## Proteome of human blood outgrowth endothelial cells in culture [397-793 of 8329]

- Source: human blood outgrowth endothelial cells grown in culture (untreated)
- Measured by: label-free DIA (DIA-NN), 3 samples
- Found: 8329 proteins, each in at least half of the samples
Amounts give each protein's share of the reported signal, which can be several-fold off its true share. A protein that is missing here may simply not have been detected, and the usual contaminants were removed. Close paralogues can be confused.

rank,symbol,name,abundance (ppm)
397,SFPQ,"Splicing factor, proline- and glutamine-rich",390
398,SSR4,Translocon-associated protein subunit delta,390
399,SEC31A,Protein transport protein Sec31A,390
400,ARPC2,Actin-related protein 2/3 complex subunit 2,390
401,ANPEP,Aminopeptidase N,390
402,UBE2L3,Ubiquitin-conjugating enzyme E2 L3,390
403,SCP2,Sterol carrier protein 2,390
404,PDLIM5,PDZ and LIM domain protein 5,380
405,ATP1A1,Sodium/potassium-transporting ATPase subunit alpha-1,380
406,HADHA,"Trifunctional enzyme subunit alpha, mitochondrial",380
407,COX4I1,"Cytochrome c oxidase subunit 4 isoform 1, mitochondrial",380
408,RAB11A/RAB11B,Ras-related protein Rab-11A,380
409,RPS15,Small ribosomal subunit protein uS19,380
410,SEC61B,Protein transport protein Sec61 subunit beta,380
411,G6PD,Glucose-6-phosphate 1-dehydrogenase,370
412,CCT2,T-complex protein 1 subunit beta,370
413,NME1,Nucleoside diphosphate kinase A,370
414,UBE2N,Ubiquitin-conjugating enzyme E2 N,370
415,CSRP1,Cysteine and glycine-rich protein 1,370
416,PPA2,"Inorganic pyrophosphatase 2, mitochondrial",370
417,COPA,Coatomer subunit alpha,370
418,GOT2,"Aspartate aminotransferase, mitochondrial",370
419,BGN,Biglycan,370
420,CTTN,Src substrate cortactin,370
421,APRT,Adenine phosphoribosyltransferase,370
422,CALD1,Caldesmon,360
423,ARPC1B,Actin-related protein 2/3 complex subunit 1B,360
424,ARL6IP5,PRA1 family protein 3,360
425,CAPNS1,Calpain small subunit 1,360
426,KPNB1,Importin subunit beta-1,360
427,SUB1,Activated RNA polymerase II transcriptional coactivator p15,360
428,ERP44,Endoplasmic reticulum resident protein 44,360
429,RPS29,Small ribosomal subunit protein uS14,360
430,PSMB1,Proteasome subunit beta type-1,360
431,DBN1,Drebrin,360
432,SNRPE,Small nuclear ribonucleoprotein E,360
433,CCT7,T-complex protein 1 subunit eta,350
434,CAPN2,Calpain-2 catalytic subunit,350
435,STOM,Stomatin,350
436,TMED9,Transmembrane emp24 domain-containing protein 9,350
437,EPPK1/PLEC,Epiplakin,350
438,NT5E,5'-nucleotidase,350
439,TUBB4A/TUBB4B,Tubulin beta-4A chain,350
440,GLO1,Lactoylglutathione lyase,340
441,ILF2,Interleukin enhancer-binding factor 2,340
442,CNN2,Calponin-2,340
443,TCP1,T-complex protein 1 subunit alpha,340
444,RPS11,Small ribosomal subunit protein uS17,340
445,PDCD6IP,Programmed cell death 6-interacting protein,340
446,NEDD8,Ubiquitin-like protein NEDD8,340
447,TUFM,"Elongation factor Tu, mitochondrial",340
448,DPYSL3,Dihydropyrimidinase-related protein 3,340
449,XRCC6,X-ray repair cross-complementing protein 6,340
450,YWHAQ,14-3-3 protein theta,340
451,ACOT7,Cytosolic acyl coenzyme A thioester hydrolase,340
452,NAP1L1,Nucleosome assembly protein 1-like 1,340
453,RHOA,Transforming protein RhoA,330
454,VAPA,Vesicle-associated membrane protein-associated protein A,330
455,CCT4,T-complex protein 1 subunit delta,330
456,YWHAB,14-3-3 protein beta/alpha,330
457,BAX,Apoptosis regulator BAX,330
458,EIF6,Eukaryotic translation initiation factor 6,330
459,TOLLIP,Toll-interacting protein,330
460,PSMB2,Proteasome subunit beta type-2,330
461,S100A13,Protein S100-A13,330
462,CD55,Complement decay-accelerating factor,330
463,RRBP1,Ribosome-binding protein 1,330
464,DDX3X/DDX3Y,ATP-dependent RNA helicase DDX3X,330
465,SNU13,NHP2-like protein 1,320
466,TPT1,Translationally-controlled tumor protein,320
467,KCTD12,BTB/POZ domain-containing protein KCTD12,320
468,SEC61G,Protein transport protein Sec61 subunit gamma,320
469,TMED10,Transmembrane emp24 domain-containing protein 10,320
470,G3BP1,Ras GTPase-activating protein-binding protein 1,320
471,TUBB2A/TUBB2B,Tubulin beta-2A chain,320
472,GLRX3,Glutaredoxin-3,320
473,DHX9,ATP-dependent RNA helicase A,320
474,MOGS,Mannosyl-oligosaccharide glucosidase,320
475,PPP2CB/PPP2CA,Serine/threonine-protein phosphatase 2A catalytic subunit beta isoform,320
476,CCT6A,T-complex protein 1 subunit zeta,320
477,ANP32B,Acidic leucine-rich nuclear phosphoprotein 32 family member B,310
478,GRN,Progranulin,310
479,PABPC1,Polyadenylate-binding protein 1,310
480,PLBD2,Putative phospholipase B-like 2,310
481,CRIP2,Cysteine-rich protein 2,310
482,GNG12,Guanine nucleotide-binding protein G(I)/G(S)/G(O) subunit gamma-12,310
483,DSTN,Destrin,310
484,SLC25A24,Mitochondrial adenyl nucleotide antiporter SLC25A24,310
485,HLA-A,"HLA class I histocompatibility antigen, A alpha chain",310
486,KHDRBS1,"KH domain-containing, RNA-binding, signal transduction-associated protein 1",310
487,VPS26A,Vacuolar protein sorting-associated protein 26A,310
488,IGFBP7,Insulin-like growth factor-binding protein 7,310
489,H2BC20P/H2BC19P,Putative histone H2B type 2-C,310
490,MMRN2,Multimerin-2,310
491,PDIA5,Protein disulfide-isomerase A5,310
492,RAC2,Ras-related C3 botulinum toxin substrate 2,310
493,GLB1,Beta-galactosidase,310
494,BANF1,Barrier-to-autointegration factor,310
495,HK1,Hexokinase-1,310
496,SEPTIN7,Septin-7,300
497,LAMB1,Laminin subunit beta-1,300
498,ARPC5,Actin-related protein 2/3 complex subunit 5,300
499,HSPA4,Heat shock 70 kDa protein 4,300
500,PGLS,6-phosphogluconolactonase,300
501,ITGAV,Integrin alpha-V,300
502,OLA1,Obg-like ATPase 1,300
503,SERPINB9,Serpin B9,300
504,PPP1CB,Serine/threonine-protein phosphatase PP1-beta catalytic subunit,300
505,ESD,S-formylglutathione hydrolase,300
506,AK2,"Adenylate kinase 2, mitochondrial",300
507,PRDX4,Peroxiredoxin-4,300
508,C1QBP,"Complement component 1 Q subcomponent-binding protein, mitochondrial",300
509,FKBP2,Peptidyl-prolyl cis-trans isomerase FKBP2,300
510,ICAM1,Intercellular adhesion molecule 1,300
511,TPD52L2,Tumor protein D54,300
512,RPL30,Large ribosomal subunit protein eL30,300
513,NQO1,NAD(P)H dehydrogenase [quinone] 1,300
514,RALA,Ras-related protein Ral-A,300
515,CORO1C,Coronin-1C,300
516,RSU1,Ras suppressor protein 1,300
517,TUBB3,Tubulin beta-3 chain,290
518,STT3A,Dolichyl-diphosphooligosaccharide--protein glycosyltransferase subunit STT3A,290
519,LXN,Latexin,290
520,ICAM2,Intercellular adhesion molecule 2,290
521,FHL2,Four and a half LIM domains protein 2,290
522,RPS24,Small ribosomal subunit protein eS24,290
523,EIF3K,Eukaryotic translation initiation factor 3 subunit K,290
524,TBCA,Tubulin-specific chaperone A,290
525,COPB1,Coatomer subunit beta,290
526,SEC23A,Protein transport protein Sec23A,290
527,HNRNPL,Heterogeneous nuclear ribonucleoprotein L,290
528,PPME1,Protein phosphatase methylesterase 1,290
529,CLTA,Clathrin light chain A,290
530,MARCKS,Myristoylated alanine-rich C-kinase substrate,290
531,NONO,Non-POU domain-containing octamer-binding protein,280
532,DAD1,Dolichyl-diphosphooligosaccharide--protein glycosyltransferase subunit DAD1,280
533,CAPZA2,F-actin-capping protein subunit alpha-2,280
534,GBE1,"1,4-alpha-glucan-branching enzyme",280
535,NNMT,Nicotinamide N-methyltransferase,280
536,MYH14,Myosin-14,280
537,SRSF7,Serine/arginine-rich splicing factor 7,280
538,SPTAN1,"Spectrin alpha chain, non-erythrocytic 1",280
539,CDH5,Cadherin-5,280
540,CLTCL1/CLTC,Clathrin heavy chain 2,280
541,TIGAR,"Fructose-2,6-bisphosphatase TIGAR",280
542,SULF2,Extracellular sulfatase Sulf-2,280
543,LYPLA1,Acyl-protein thioesterase 1,280
544,COLGALT1,Procollagen galactosyltransferase 1,280
545,SNX3,Sorting nexin-3,280
546,FBL,rRNA 2'-O-methyltransferase fibrillarin,280
547,EZR,Ezrin,280
548,NACA,"Nascent polypeptide-associated complex subunit alpha, muscle-specific form",280
549,PRMT1,Protein arginine N-methyltransferase 1,280
550,COL1A1,Collagen alpha-1(I) chain,280
551,RTCB,RNA-splicing ligase RtcB homolog,280
552,ATP6V0D1,V-type proton ATPase subunit d 1,270
553,DPYSL4,Dihydropyrimidinase-related protein 4,270
554,CTHRC1,Collagen triple helix repeat-containing protein 1,270
555,LAMC1,Laminin subunit gamma-1,270
556,NAGK,N-acetyl-D-glucosamine kinase,270
557,EEA1,Early endosome antigen 1,270
558,IDH1,Isocitrate dehydrogenase [NADP] cytoplasmic,270
559,SPTBN1,"Spectrin beta chain, non-erythrocytic 1",270
560,TNPO1,Transportin-1,270
561,PEPD,Xaa-Pro dipeptidase,270
562,TMEM43,Transmembrane protein 43,270
563,COTL1,Coactosin-like protein,270
564,CTNNA1,Catenin alpha-1,270
565,PRKDC,DNA-dependent protein kinase catalytic subunit,270
566,PROCR,Endothelial protein C receptor,270
567,MYH10,Myosin-10,270
568,SERPINB6,Serpin B6,270
569,FASN,Fatty acid synthase,270
570,HNRNPDL,Heterogeneous nuclear ribonucleoprotein D-like,260
571,UGP2,UTP--glucose-1-phosphate uridylyltransferase,260
572,BASP1,Brain acid soluble protein 1,260
573,COX5B,"Cytochrome c oxidase subunit 5B, mitochondrial",260
574,RANBP1,Ran-specific GTPase-activating protein,260
575,EWSR1,RNA-binding protein EWS,260
576,HNRNPUL2,Heterogeneous nuclear ribonucleoprotein U-like protein 2,260
577,KHSRP,Far upstream element-binding protein 2,260
578,TXNRD1,"Thioredoxin reductase 1, cytoplasmic",260
579,HEXA,Beta-hexosaminidase subunit alpha,260
580,GNB1,Guanine nucleotide-binding protein G(I)/G(S)/G(T) subunit beta-1,260
581,CDH13,Cadherin-13,260
582,P4HA1,Prolyl 4-hydroxylase subunit alpha-1,260
583,GATD3,"Glutamine amidotransferase-like class 1 domain-containing protein 3, mitochondrial",260
584,CUTA,Protein CutA,260
585,SNRPD2,Small nuclear ribonucleoprotein Sm D2,260
586,CTNNB1,Catenin beta-1,250
587,AK3,"GTP:AMP phosphotransferase AK3, mitochondrial",250
588,PSMC4,26S proteasome regulatory subunit 6B,250
589,CTNNA2/CTNNA1,Catenin alpha-2,250
590,SNRNP70,U1 small nuclear ribonucleoprotein 70 kDa,250
591,AP2M1,AP-2 complex subunit mu,250
592,PSMD2,26S proteasome non-ATPase regulatory subunit 2,250
593,IKBIP,Inhibitor of nuclear factor kappa-B kinase-interacting protein,250
594,PAFAH1B1,Platelet-activating factor acetylhydrolase IB subunit beta,250
595,TXNL1,Thioredoxin-like protein 1,250
596,ERH,Enhancer of rudimentary homolog,250
597,RAB10,Ras-related protein Rab-10,250
598,MARS1,"Methionine--tRNA ligase, cytoplasmic",250
599,PFKL,"ATP-dependent 6-phosphofructokinase, liver type",250
600,MYOF,Myoferlin,250
601,MAPK1,Mitogen-activated protein kinase 1,250
602,ATP5PO,"ATP synthase peripheral stalk subunit OSCP, mitochondrial",250
603,PSMA5,Proteasome subunit alpha type-5,250
604,AKR1B1,Aldo-keto reductase family 1 member B1,250
605,DCTN2,Dynactin subunit 2,250
606,UROD,Uroporphyrinogen decarboxylase,250
607,GARS1,Glycine--tRNA ligase,250
608,AK1,Adenylate kinase isoenzyme 1,250
609,CORO1B,Coronin-1B,250
610,AKAP12,A-kinase anchor protein 12,250
611,HNRNPH2,Heterogeneous nuclear ribonucleoprotein H2,250
612,ATP2A2,Sarcoplasmic/endoplasmic reticulum calcium ATPase 2,250
613,GLUD1,"Glutamate dehydrogenase 1, mitochondrial",240
614,ATP5MF,"ATP synthase F(0) complex subunit f, mitochondrial",240
615,IMPDH2,Inosine-5'-monophosphate dehydrogenase 2,240
616,PLIN3,Perilipin-3,240
617,LTA4H,Leukotriene A-4 hydrolase,240
618,DNAJB4,DnaJ homolog subfamily B member 4,240
619,RPS23,Small ribosomal subunit protein uS12,240
620,YBX1,Y-box-binding protein 1,240
621,ELAVL1,ELAV-like protein 1,240
622,LIMS1,LIM and senescent cell antigen-like-containing domain protein 1,240
623,EIF4H,Eukaryotic translation initiation factor 4H,230
624,ACP1,Low molecular weight phosphotyrosine protein phosphatase,230
625,NIBAN2,Protein Niban 2,230
626,SGSH,N-sulphoglucosamine sulphohydrolase,230
627,GLOD4,Glyoxalase domain-containing protein 4,230
628,SNRPB,Small nuclear ribonucleoprotein-associated proteins B and B',230
629,EIF3H,Eukaryotic translation initiation factor 3 subunit H,230
630,LAP3,Cytosol aminopeptidase,230
631,TXNDC12,Thioredoxin domain-containing protein 12,230
632,STX12,Syntaxin-12,230
633,CHMP3,Charged multivesicular body protein 3,230
634,RAD23B,UV excision repair protein RAD23 homolog B,230
635,DDX1,ATP-dependent RNA helicase DDX1,230
636,ANXA4,Annexin A4,220
637,LMNB2,Lamin-B2,220
638,FUBP1,Far upstream element-binding protein 1,220
639,ESYT1,Extended synaptotagmin-1,220
640,KYAT3,Kynurenine--oxoglutarate transaminase 3,220
641,USP5,Ubiquitin carboxyl-terminal hydrolase 5,220
642,CNN3,Calponin-3,220
643,PSMC2,26S proteasome regulatory subunit 7,220
644,TPM1,Tropomyosin alpha-1 chain,220
645,SEC11A,Signal peptidase complex catalytic subunit SEC11A,220
646,SF3B1,Splicing factor 3B subunit 1,220
647,CTNND1,Catenin delta-1,220
648,CSE1L,Exportin-2,220
649,AP2B1,AP-2 complex subunit beta,220
650,HNRNPAB,Heterogeneous nuclear ribonucleoprotein A/B,220
651,AHNAK2,Protein AHNAK2,220
652,IDH2,"Isocitrate dehydrogenase [NADP], mitochondrial",220
653,OSTC,Oligosaccharyltransferase complex subunit OSTC,220
654,CDV3,Protein CDV3 homolog,220
655,RCN3,Reticulocalbin-3,220
656,PSMC3,26S proteasome regulatory subunit 6A,220
657,PAFAH1B3,Platelet-activating factor acetylhydrolase IB subunit alpha1,220
658,MANF,Mesencephalic astrocyte-derived neurotrophic factor,220
659,AP2S1,AP-2 complex subunit sigma,220
660,PLOD3,Multifunctional procollagen lysine hydroxylase and glycosyltransferase LH3,220
661,CD151,CD151 antigen,210
662,DNM1L,Dynamin-1-like protein,210
663,SYPL1,Synaptophysin-like protein 1,210
664,VPS35,Vacuolar protein sorting-associated protein 35,210
665,LAMA4,Laminin subunit alpha-4,210
666,VASP,Vasodilator-stimulated phosphoprotein,210
667,CNDP2,Cytosolic non-specific dipeptidase,210
668,EIF2S2,Eukaryotic translation initiation factor 2 subunit 2,210
669,RBM3,RNA-binding protein 3,210
670,PSMA6,Proteasome subunit alpha type-6,210
671,ERO1A,ERO1-like protein alpha,210
672,NARS1,"Asparagine--tRNA ligase, cytoplasmic",210
673,UFD1,Ubiquitin recognition factor in ER-associated degradation protein 1,210
674,ACAT1,"Acetyl-CoA acetyltransferase, mitochondrial",210
675,ATP5PD,"ATP synthase peripheral stalk subunit d, mitochondrial",210
676,FUS,RNA-binding protein FUS,210
677,PAK2,Serine/threonine-protein kinase PAK 2,210
678,RAB5C,Ras-related protein Rab-5C,210
679,EDF1,Endothelial differentiation-related factor 1,210
680,SYNCRIP,Heterogeneous nuclear ribonucleoprotein Q,210
681,SRM,Spermidine synthase,210
682,PSMD8,26S proteasome non-ATPase regulatory subunit 8,210
683,HDLBP,Vigilin,210
684,ALDH7A1,Alpha-aminoadipic semialdehyde dehydrogenase,210
685,VARS1,Valine--tRNA ligase,210
686,F11R,Junctional adhesion molecule A,210
687,HNRNPF,Heterogeneous nuclear ribonucleoprotein F,210
688,APEX1,DNA repair nuclease/redox regulator APEX1,210
689,BZW1,eIF5-mimic protein 2,210
690,ATP5F1C,"ATP synthase F(1) complex subunit gamma, mitochondrial",210
691,EIF5B,Eukaryotic translation initiation factor 5B,210
692,VAMP5,Vesicle-associated membrane protein 5,210
693,PEA15,Astrocytic phosphoprotein PEA-15,200
694,ARPC5L,Actin-related protein 2/3 complex subunit 5-like protein,200
695,HMOX2,Heme oxygenase 2,200
696,TOR1AIP1,Torsin-1A-interacting protein 1,200
697,EIF3C,Eukaryotic translation initiation factor 3 subunit C,200
698,NUCB2,Nucleobindin-2,200
699,CNPY2,Protein canopy homolog 2,200
700,ALDH2,"Aldehyde dehydrogenase, mitochondrial",200
701,RTRAF,"RNA transcription, translation and transport factor protein",200
702,DDX5,Probable ATP-dependent RNA helicase DDX5,200
703,FKBP9,Peptidyl-prolyl cis-trans isomerase FKBP9,200
704,FDPS,Farnesyl pyrophosphate synthase,200
705,FAHD1,"Oxaloacetate tautomerase FAHD1, mitochondrial",200
706,MAP1LC3A,Microtubule-associated protein 1 light chain 3 alpha,200
707,NPEPPS,Puromycin-sensitive aminopeptidase,200
708,PGRMC2,Membrane-associated progesterone receptor component 2,200
709,ALDH18A1,Delta-1-pyrroline-5-carboxylate synthase,200
710,RBMX/RBMXL1,"RNA-binding motif protein, X chromosome",200
711,GNB2,Guanine nucleotide-binding protein G(I)/G(S)/G(T) subunit beta-2,200
712,ETFB,Electron transfer flavoprotein subunit beta,200
713,PUF60,Poly(U)-binding-splicing factor PUF60,200
714,SSB,Lupus La protein,200
715,RBBP4/RBBP7,Histone-binding protein RBBP4,200
716,SEC13,Protein SEC13 homolog,200
717,VDAC3,Non-selective voltage-gated ion channel VDAC3,200
718,DLST,"Dihydrolipoyllysine-residue succinyltransferase component of 2-oxoglutarate dehydrogenase complex, mitochondrial",200
719,HCLS1,Hematopoietic lineage cell-specific protein,200
720,NAXE,NAD(P)H-hydrate epimerase,200
721,RPS27L,Ribosomal protein eS27-like,200
722,CAND1,Cullin-associated NEDD8-dissociated protein 1,200
723,ACE,Angiotensin-converting enzyme,200
724,IER3IP1,Immediate early response 3-interacting protein 1,200
725,GPX8,Probable glutathione peroxidase 8,200
726,BLMH,Bleomycin hydrolase,200
727,IGF2BP3,Insulin-like growth factor 2 mRNA-binding protein 3,200
728,DDAH2,Putative hydrolase DDAH2,200
729,PPP1CA,Serine/threonine-protein phosphatase PP1-alpha catalytic subunit,200
730,RPL36A/RPL36AL,Large ribosomal subunit protein eL42,200
731,GAA,Lysosomal alpha-glucosidase,200
732,VTA1,Vacuolar protein sorting-associated protein VTA1 homolog,200
733,LMNB1,Lamin-B1,200
734,CNTNAP1,Contactin-associated protein 1,200
735,RDX,Radixin,190
736,EPRS1,Bifunctional glutamate/proline--tRNA ligase,190
737,ATP1B3,Sodium/potassium-transporting ATPase subunit beta-3,190
738,PA2G4,Proliferation-associated protein 2G4,190
739,AP2A1,AP-2 complex subunit alpha-1,190
740,TP53I3,Quinone oxidoreductase PIG3,190
741,ELOB,Elongin-B,190
742,PTTG1IP,Pituitary tumor-transforming gene 1 protein-interacting protein,190
743,TINAGL1,Tubulointerstitial nephritis antigen-like,190
744,ALYREF,THO complex subunit 4,190
745,PSMA3,Proteasome subunit alpha type-3,190
746,RUVBL1,RuvB-like 1,190
747,EHD1,EH domain-containing protein 1,190
748,MGP,Matrix Gla protein,190
749,TIMM13,Mitochondrial import inner membrane translocase subunit Tim13,190
750,ACTR1B/ACTR1A,Beta-centractin,190
751,PALM2AKAP2,PALM2-AKAP2 fusion protein,190
752,SHMT2,"Serine hydroxymethyltransferase, mitochondrial",190
753,HDGF,Hepatoma-derived growth factor,190
754,EFHD2,EF-hand domain-containing protein D2,190
755,NTN4,Netrin-4,190
756,IARS1,"Isoleucine--tRNA ligase, cytoplasmic",190
757,GOLGA4,Golgin subfamily A member 4,190
758,EIF4B,Eukaryotic translation initiation factor 4B,190
759,MGST3,"Glutathione S-transferase 3, mitochondrial",190
760,ETHE1,"Persulfide dioxygenase ETHE1, mitochondrial",190
761,SERBP1,SERPINE1 mRNA-binding protein 1,190
762,PXDN,Peroxidasin homolog,190
763,DPP7,Dipeptidyl peptidase 2,190
764,CPPED1,Serine/threonine-protein phosphatase CPPED1,190
765,EIF2S3,Eukaryotic translation initiation factor 2 subunit 3,190
766,STRBP,Spermatid perinuclear RNA-binding protein,190
767,PDGFB,Platelet-derived growth factor subunit B,190
768,DPM1,Dolichol-phosphate mannosyltransferase subunit 1,190
769,RPN2,Dolichyl-diphosphooligosaccharide--protein glycosyltransferase subunit 2,190
770,COX6C,Cytochrome c oxidase subunit 6C,190
771,ADH5,Alcohol dehydrogenase class-3,190
772,AIMP1,Aminoacyl tRNA synthase complex-interacting multifunctional protein 1,190
773,OTUB1,Ubiquitin thioesterase OTUB1,190
774,GBA1,Lysosomal acid glucosylceramidase,190
775,DDX17,Probable ATP-dependent RNA helicase DDX17,190
776,ETF1,Eukaryotic peptide chain release factor subunit 1,190
777,PGM2,Phosphopentomutase,190
778,GLG1,Golgi apparatus protein 1,190
779,SAR1A,Small COPII coat GTPase SAR1A,190
780,NECAP2,Adaptin ear-binding coat-associated protein 2,190
781,ARSA,Arylsulfatase A,180
782,LRPPRC,"Leucine-rich PPR motif-containing protein, mitochondrial",180
783,P4HA2,Prolyl 4-hydroxylase subunit alpha-2,180
784,MYG1,MYG1 exonuclease,180
785,SOD2,"Superoxide dismutase [Mn], mitochondrial",180
786,SFXN3,Sideroflexin-3,180
787,ATP5F1D,"ATP synthase F(1) complex subunit delta, mitochondrial",180
788,EIF4G1,Eukaryotic translation initiation factor 4 gamma 1,180
789,TNS1,Tensin-1,180
790,HNRNPA0,Heterogeneous nuclear ribonucleoprotein A0,180
791,PPP1CC/PPP1CA/PPP1CB,Serine/threonine-protein phosphatase PP1-gamma catalytic subunit,180
792,DYSF,Dysferlin,180
793,NPEPPSL1/NPEPPS,Puromycin-sensitive aminopeptidase-like protein,180